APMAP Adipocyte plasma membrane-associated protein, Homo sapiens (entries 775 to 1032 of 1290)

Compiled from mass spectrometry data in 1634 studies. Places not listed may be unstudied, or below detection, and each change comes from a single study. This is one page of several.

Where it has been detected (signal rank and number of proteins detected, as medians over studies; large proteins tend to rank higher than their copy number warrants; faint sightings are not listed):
ChiPS4 cells  rank 1200 of 3900 (1 study)
THP-1 cells (Homo sapiens with Semliki Forest virus)  rank 1400 of 4900 (1 study)
AC16 cells (Homo sapiens with Severe acute respiratory syndrome coronavirus 2)  rank 1300 of 4400 (1 study)
NLF cells  rank 1200 of 3600 (1 study)
circulating osteoprogenitor cells  rank 1100 of 2900 (1 study)
uterosacral ligament  rank 590 of 870 (1 study)
LM2 cells  rank 1700 of 7400 (1 study)
stem cell-derived islets  rank 1400 of 4700 (1 study)
PC-3 and PC-3M cells  rank 1000 of 2600 (1 study)
myocardium  rank 1100 of 2800 (1 study)
air-liquid interface bronchial epithelial cultures (Homo sapiens with Rhinovirus C)  rank 900 of 1900 (1 study)
KBM-7 cells  rank 1800 of 7500 (1 study)
BeWo b30 cells  rank 1300 of 4000 (1 study)
skin organoid epidermis  rank 1700 of 7100 (1 study)
Caki-2 cells  rank 1200 of 3300 (1 study)
K029A cells  rank 1700 of 6600 (1 study)
lymphoblastoid cells  rank 1300 of 3600 (2 studies, 1200 to 1400)
LOUCY cells  rank 1300 of 3600 (1 study)
blood platelets  rank 1100 of 2600 (4 studies, 850 to 1600)
meibomian gland carcinoma cells  rank 1300 of 3800 (1 study)
HFFF2 cells  rank 1700 of 6700 (1 study)
C1R cells  rank 1000 of 2200 (1 study)
ML-2 cells  rank 1600 of 5800 (1 study)
MOLT-4 cells  rank 1600 of 5600 (2 studies, 1200 to 1900)
HFFF2 cells (Homo sapiens with Human betaherpesvirus 5)  rank 1700 of 6800 (1 study)
femoral artery  rank 1300 of 3600 (1 study)
P12-ICHIKAWA cells  rank 1200 of 3300 (1 study)
lung airway cells  rank 830 of 1500 (1 study)
ACHN cells  rank 1300 of 3400 (1 study)
saliva (microbial community with Homo sapiens)  rank 720 of 1100 (1 study)
OCI cells  rank 1200 of 2900 (1 study)
ABC-1 cells  rank 1300 of 3300 (1 study)
ALL-SIL cells  rank 1200 of 3300 (1 study)
Hs 578T cells  rank 1600 of 5600 (2 studies, 320 to 3000)
urine  rank 1000 of 2300 (1 study)
amnion  rank 1000 of 2100 (1 study)
left ventricle  rank 1600 of 5000 (5 studies, 930 to 2000)
AMO-1 cells  rank 1400 of 3900 (2 studies, 1100 to 1700)
intervertebral disc (Homo sapiens with Mycobacterium tuberculosis)  rank 820 of 1400 (1 study)
low-grade serous ovarian cancer cells  rank 1300 of 3400 (1 study)
anus  rank 1100 of 2600 (1 study)
duodenum  rank 810 of 1300 (2 studies, 680 to 940)
786-O cells  rank 970 of 1900 (2 studies, 940 to 1000)
tear fluid  rank 1300 of 3100 (3 studies, 1200 to 1600)
NT2-D1 cells  rank 1600 of 4800 (1 study)
CCRF-CEM cells  rank 1400 of 3600 (1 study)
Ramos cells  rank 1700 of 5500 (4 studies, 1400 to 2400)
MOLT-16 cells  rank 1300 of 3400 (1 study)
PEER cells  rank 1300 of 3400 (1 study)
HSB-2 cells  rank 1300 of 3300 (1 study)
tumor  rank 1800 of 6200 (1 study)
RERF-LC-KJ cells  rank 1300 of 3300 (1 study)
differentiated SH-SY5Y cells  rank 860 of 1300 (1 study)
HPB-ALL cells  rank 1300 of 3200 (1 study)
CHP-212 cells  rank 1000 of 1900 (1 study)
LS174T cells  rank 1600 of 4700 (2 studies, 1400 to 1900)
OV81.2 cells  rank 2000 of 7200 (1 study)
hematopoietic stem cells  rank 1400 of 3500 (1 study)
nasal epithelium ALI culture (Homo sapiens with Severe acute respiratory syndrome coronavirus 2)  rank 1600 of 4300 (1 study)
H1688 cells  rank 1100 of 2200 (1 study)
OCI-AML3 cells  rank 1600 of 4300 (3 studies, 720 to 1600)
right atrial appendage  rank 1500 of 3900 (1 study)
SUP-T1 cells  rank 1300 of 2700 (2 studies, 1200 to 1300)
NCI-H929 cells  rank 2200 of 8500 (1 study)
SW48 cells  rank 1400 of 3400 (1 study)
terminal ileum  rank 940 of 1500 (1 study)
SET-2 cells  rank 1900 of 5900 (1 study)
HK-2 cells (Homo sapiens with Severe acute respiratory syndrome coronavirus 2)  rank 1600 of 4300 (1 study)
SUIT-2 cells  rank 1200 of 2300 (2 studies, 1100 to 1300)
nasal epithelium ALI culture  rank 1600 of 4300 (1 study)
WM-266-4 cells  rank 1200 of 2500 (1 study)
MD55A3 cells  rank 2200 of 7700 (1 study)
KMS-34 cells  rank 1700 of 4700 (1 study)
skeletal muscle  rank 1400 of 3000 (7 studies, 960 to 2000)
esophageal epithelium  rank 1300 of 2500 (1 study)
T2 cells  rank 1800 of 4700 (1 study)
B cells  rank 1400 of 2900 (3 studies, 1100 to 1500)
THP-1 cells (Homo sapiens with Mycobacterium marinum)  rank 1500 of 3100 (1 study)
NCI-H292 cells  rank 1200 of 2000 (1 study)
KARPAS-45 cells  rank 1600 of 3400 (1 study)
HCA2 fibroblasts  rank 1200 of 2000 (1 study)
luminal progenitor cells  rank 2100 of 5800 (1 study)
trigeminal ganglion  rank 1300 of 2300 (1 study)
pancreatic stroma  rank 1300 of 2000 (1 study)
JeKo-1 cells  rank 2100 of 5500 (1 study)
K562 cells  rank 2200 of 6200 (19 studies, middle half 1600 to 2600)
bile  rank 1300 of 2000 (2 studies, 1200 to 1300)
intestine  rank 1400 of 2400 (2 studies, 1400 to 1500)
HEL92.1.7 cells  rank 2200 of 5800 (1 study)
left atrial appendage  rank 1400 of 2200 (1 study)
skeletal muscle fibers  rank 1600 of 2800 (2 studies, 1300 to 1900)
cancer cell lines  rank 2600 of 6900 (2 studies, 1500 to 3700)
T-ALL cells  rank 2200 of 4800 (2 studies, 920 to 3500)
A431/CCKBR cells  rank 1900 of 3500 (1 study)
naive pluripotent stem cells  rank 2100 of 4300 (1 study)
cultured breast cell line  rank 2700 of 6900 (1 study)
ACH-3P cells  rank 1600 of 2600 (1 study)
Patu-T cells  rank 1700 of 2800 (1 study)
OCI-Ly1 cells  rank 2900 of 7900 (1 study)
urothelial cells (Homo sapiens with BK polyomavirus)  rank 3000 of 7500 (1 study)
urothelial cells  rank 3000 of 7500 (1 study)
TIG-3 cells  rank 2900 of 6700 (1 study)
renal proximal tubular epithelial cells  rank 3300 of 7500 (1 study)
renal proximal tubular epithelial cells (Homo sapiens with BK polyomavirus)  rank 3300 of 7500 (1 study)
H9 embryonic stem cells  rank 2800 of 4600 (1 study)
soleus muscle  rank 3000 of 4700 (2 studies, 2100 to 4000)
RC-K8 cells  rank 4000 of 7800 (1 study)

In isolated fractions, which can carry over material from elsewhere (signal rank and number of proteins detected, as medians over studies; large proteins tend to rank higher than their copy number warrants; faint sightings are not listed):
metastatic melanoma tissue, extracellular vesicles  rank 57 of 6000 (1 study)
lung adenocarcinoma cell lines, membranes  rank 43 of 2200 (1 study)
THP-1 macrophages, culture medium  rank 33 of 1200 (1 study)
glioblastoma cells, mitochondria-associated membranes  rank 91 of 7500 (1 study)
SHEP21N cells, membranes  rank 60 of 3200 (1 study)
HEK293T cells, REEP5-positive ER membrane vesicles  rank 67 of 3700 (1 study)
P493-6 cells, membranes  rank 65 of 2700 (1 study)
A549 cells, early endosomes (Homo sapiens with Influenza A virus)  rank 110 of 7400 (1 study)
adipocytes, extracellular vesicles  rank 42 of 920 (1 study)
adipocytes, mitochondria  rank 64 of 2000 (1 study)
A549 cells, late endosomes (Homo sapiens with Influenza A virus)  rank 130 of 7200 (1 study)
lung, extracellular vesicles  rank 66 of 1800 (1 study)
MDA-MB-231 cells, membranes  rank 100 of 4300 (1 study)
NB-EBC1 cells, plasma membrane  rank 110 of 5000 (1 study)
PC-3 cells, membranes  rank 110 of 4600 (1 study)
SK-BR-3 cells, membranes  rank 87 of 2500 (1 study)
liver, microsomes  rank 110 of 3800 (1 study)
umbilical vein endothelial cells, mitochondria  rank 97 of 2900 (1 study)
brain microvascular endothelial cells, extracellular vesicles  rank 120 of 2900 (1 study)
fibroblasts, mitochondria-enriched membranes  rank 120 of 3100 (1 study)
Caco-2 cells, membranes  rank 120 of 2600 (1 study)
PNT2 cells, membranes  rank 130 of 3000 (1 study)
rhabdomyosarcoma cells, membranes  rank 160 of 4500 (1 study)
MCF7 cells, nucleus  rank 80 of 980 (1 study)
kidney tubulointerstitium, cellular fraction  rank 120 of 2000 (1 study)
engineered vascular tissue, soluble extract  rank 250 of 8100 (1 study)
HEK293T cells, SEC61b-positive ER membrane vesicles  rank 110 of 1700 (1 study)
trophectoderm stem cells, nanovesicles  rank 130 of 2100 (1 study)
CD138+ myeloma plasma cells, cell surface  rank 68 of 510 (1 study)
fibroblasts, mitochondria  rank 150 of 2300 (1 study)
retinal pigment epithelium, mitochondria-enriched fraction  rank 210 of 4100 (1 study)
neuroblastoma xenograft, plasma membrane  rank 210 of 4300 (1 study)
SH-SY5Y cells, extracellular neuromelanin-like granules  rank 140 of 1900 (1 study)
umbilical vein endothelial cells, mitochondria (Homo sapiens with Acinetobacter baumannii)  rank 180 of 2600 (1 study)
retina, RIPA buffer extract  rank 240 of 4600 (1 study)
kidney organoids, cell surface  rank 69 of 350 (1 study)
fetal cortex cerebroids, soluble ECM fraction  rank 200 of 2800 (1 study)
myeloma plasma cells, cell surface  rank 170 of 2000 (1 study)
glomerulus, cellular fraction  rank 180 of 2300 (1 study)
blood plasma, depleted of abundant proteins  rank 190 of 2200 (9 studies, middle half 170 to 240)
kidney organoids, cellular fraction  rank 260 of 4100 (1 study)
ARPE-19 cells, late endosomes  rank 200 of 2400 (1 study)
HT-1197 cells, amyloid fraction  rank 160 of 1500 (1 study)
ASC52telo cells, extracellular vesicles  rank 250 of 3700 (1 study)
skin, amyloid fibril extract  rank 180 of 1900 (1 study)
NGP cells, plasma membrane  rank 320 of 5500 (1 study)
HEK293T cells, lysosomes  rank 230 of 2700 (1 study)
NCI-H358 cells in decellularized lung scaffold, extracellular matrix extract (Homo sapiens with Rattus norvegicus)  rank 240 of 3000 (1 study)
MRC-5 cells, membranes  rank 240 of 2800 (1 study)
myoblasts, membranes  rank 250 of 3000 (1 study)
SH-SY5Y cells, plasma membrane  rank 310 of 4600 (1 study)
MCF7 cells, membrane and organelle fraction  rank 210 of 1800 (1 study)
HEK293F cells, microsomes  rank 290 of 3500 (1 study)
liver, low-speed pellet  rank 300 of 3600 (1 study)
PANC-1 cells, extracellular vesicles  rank 250 of 2500 (1 study)
T128 cells, cell surface  rank 260 of 2800 (1 study)
activated naive B cells, organelles  rank 110 of 470 (1 study)
SK-N-BE(2)-C cells, plasma membrane  rank 360 of 4900 (1 study)
blood serum, depleted of abundant proteins  rank 160 of 960 (4 studies, 140 to 220)
MIA PaCa-2 cells, membranes  rank 250 of 2300 (1 study)
U2OS cells, mitochondria-enriched membranes  rank 340 of 3900 (1 study)
MOLM-13 cells, mitochondria  rank 250 of 2100 (1 study)
U2OS cells, mitochondrial membranes  rank 340 of 3600 (1 study)
NLF cells, plasma membrane  rank 370 of 4300 (1 study)
N/TERT keratinocytes, cell surface  rank 300 of 2800 (1 study)
MRC-5 cells, extracellular vesicles  rank 170 of 860 (2 studies, 100 to 240)
HUVEC, extracellular matrix deposit  rank 240 of 1700 (1 study)
SK-N-AS cells, plasma membrane  rank 390 of 4400 (1 study)
induced pluripotent stem cells, mitochondria-enriched membranes  rank 340 of 3300 (1 study)
vascular smooth muscle cells, extracellular vesicles  rank 380 of 3900 (1 study)
BEAS-2B cells, cytoplasm  rank 370 of 3800 (1 study)
DOK cells, migrasomes  rank 290 of 2300 (1 study)
HEK293T cells, microsomes  rank 490 of 6400 (1 study)
omentum, extracellular matrix  rank 160 of 730 (1 study)
blood plasma, extracellular vesicles  rank 290 of 2200 (4 studies, 120 to 480)
Ewing sarcoma xenograft tumors, plasma membrane (Homo sapiens with Mus musculus)  rank 270 of 1800 (1 study)
SUM159PT cells, lipid droplets  rank 160 of 620 (1 study)
fetal cortex cerebroids, insoluble extracellular matrix fraction  rank 310 of 2500 (1 study)
foreskin fibroblasts, cytoplasm  rank 490 of 5900 (1 study)
placental mesenchymal stromal cells, extracellular vesicles  rank 190 of 880 (1 study)
HCT116 cells, cytoplasm  rank 340 of 2700 (1 study)
myeloma cell lines, cell surface  rank 190 of 850 (1 study)
ascites, extracellular vesicles  rank 320 of 2400 (2 studies, 260 to 380)
virions (Human betaherpesvirus 5 with Homo sapiens)  rank 320 of 2300 (2 studies, 290 to 340)
HCT116 cells, membranes  rank 370 of 3100 (2 studies, 190 to 540)
carotid atherosclerotic plaque, extracellular vesicles  rank 220 of 1100 (1 study)
MDS-L cells, nucleus  rank 330 of 2400 (1 study)
Kelly cells, plasma membrane  rank 390 of 3400 (1 study)
HCT116 cells, nucleus  rank 430 of 4100 (2 studies, 170 to 690)
cerebral cortex, microvessels  rank 530 of 6100 (1 study)
RT4 cells, amyloid fraction  rank 240 of 1300 (1 study)
HEK293T cells, mitochondria  rank 360 of 2800 (2 studies, 250 to 470)
angular gyrus, Sarkosyl-soluble fraction  rank 440 of 4000 (1 study)
iPSC-derived cortical neurons, insoluble fraction  rank 400 of 3200 (1 study)
PC-3 cells, extracellular vesicles  rank 320 of 2100 (2 studies, 71 to 570)
ARPE-19 cells, early endosomes  rank 350 of 2600 (1 study)
cerebral cortex, synaptoneurosomes  rank 510 of 5400 (1 study)
kidney organoids, extracellular matrix  rank 420 of 3500 (1 study)
aortic valve, extracellular vesicles  rank 210 of 900 (1 study)
HCT116 cells, mitochondria  rank 380 of 2700 (1 study)
angular gyrus, sarkosyl-insoluble fraction  rank 630 of 7500 (1 study)
NBL-S cells, plasma membrane  rank 520 of 4800 (1 study)
fibroblasts, organelles  rank 610 of 6700 (1 study)
HepG2 cells, mitochondria  rank 310 of 1700 (1 study)
HEK293 cells, soluble fraction  rank 500 of 4300 (1 study)
LAPC-4 cells, extracellular vesicles  rank 580 of 5600 (1 study)
IMR-90 cells, lysosomes  rank 280 of 1300 (1 study)
fibroblasts, organelles (Homo sapiens with Murine respirovirus)  rank 640 of 6700 (1 study)
U2OS cells, mitochondria  rank 360 of 2100 (1 study)
liver, RIPA-soluble fraction  rank 380 of 2200 (1 study)
virions (Zaire ebolavirus with Homo sapiens)  rank 460 of 3300 (1 study)
BV-173 cells, cell surface  rank 410 of 2500 (1 study)
appendix, lysosome-enriched fraction  rank 380 of 2100 (1 study)
substantia nigra, neuromelanin granules  rank 350 of 1800 (1 study)
trophectoderm stem cells, extracellular vesicles  rank 400 of 2300 (1 study)
breast adipose tissue, extracellular vesicles  rank 400 of 2300 (1 study)
middle frontal gyrus, membranes  rank 350 of 1700 (1 study)
H69AR cells, membranes  rank 240 of 830 (1 study)
SH-SY5Y cells, cell surface  rank 420 of 2300 (1 study)
HEK293F cells, cytoplasm  rank 680 of 5700 (1 study)
IMR-5 cells, plasma membrane  rank 620 of 4500 (1 study)
16HBE14o- cells, microvesicles  rank 580 of 3800 (1 study)
SUP-B15 cells, cell surface  rank 460 of 2300 (1 study)
C91/PL cells, virions (Homo sapiens with Human T-lymphotropic virus 1)  rank 430 of 2100 (1 study)
MM.1S cells, cell surface  rank 520 of 2900 (1 study)
MCF-7 cells, extracellular vesicles  rank 380 of 1500 (2 studies, 220 to 540)
brain microvessels, microvessels  rank 400 of 1600 (1 study)
HEK293 cells, mitochondria  rank 580 of 3400 (5 studies, 62 to 810)
hippocampus, RIPA buffer extract  rank 660 of 4200 (1 study)
engineered vascular tissue, ECM-enriched extract (guanidine)  rank 920 of 7800 (1 study)
THP-1 macrophages, lipid droplets  rank 410 of 1600 (1 study)
K562 cells, mitochondria insoluble fraction  rank 540 of 2700 (1 study)
lung, soluble fraction  rank 500 of 2300 (1 study)
fibroblasts, nucleus (Homo sapiens with Murine respirovirus)  rank 860 of 6600 (1 study)
K562 cells, mitochondria  rank 590 of 3100 (1 study)
iPSC-derived astrocytes, extracellular vesicles (Homo sapiens with JC polyomavirus)  rank 640 of 3600 (1 study)
NCCIT cells, membranes  rank 630 of 3400 (1 study)
TOM-1 cells, cell surface  rank 520 of 2300 (1 study)
fibroblasts, nucleus  rank 890 of 6600 (1 study)
HEK293 cells, exported nanoparticle-condensate complexes  rank 550 of 2500 (1 study)
PLB-985 cells, extracellular vesicles  rank 440 of 1500 (1 study)
RPMI 8226 cells, cell surface  rank 610 of 2900 (2 studies, 460 to 770)
H1299 cells, nuclear inclusions  rank 660 of 3300 (1 study)
U2OS cells, nucleus  rank 650 of 3100 (1 study)
SEM cells, cell surface  rank 590 of 2400 (1 study)
HEK293 cells, nucleoplasm  rank 790 of 4000 (1 study)
AMO-1 cells, cell surface  rank 660 of 2800 (2 studies, 580 to 740)
HIPEC cells, extracellular vesicles  rank 610 of 2200 (1 study)
pancreatic cancer cell lines, cell surface  rank 770 of 3600 (1 study)
fetal cortex cerebroids, cellular CHAPS-soluble fraction  rank 680 of 2700 (1 study)
SiHa cells, cytoplasm  rank 610 of 2200 (1 study)